## Bos taurus CL43, Collectin-43 [P42916]

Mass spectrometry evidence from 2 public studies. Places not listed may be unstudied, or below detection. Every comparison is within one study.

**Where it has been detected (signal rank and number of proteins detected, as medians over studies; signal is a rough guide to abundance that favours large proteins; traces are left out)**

* cottage cheese (microbial community with Bos taurus)  no. 280 of 700 (1 study)

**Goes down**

* heat inactivation after EV depletion vs no heat inactivation [small extracellular vesicles isolated by ultracentrifugation from foetal bovine serum]: 3.1× (n=3)
* heat inactivation after EV depletion vs heat inactivation before EV depletion [small extracellular vesicles isolated by ultracentrifugation from foetal bovine serum]: 4.1× (n=3)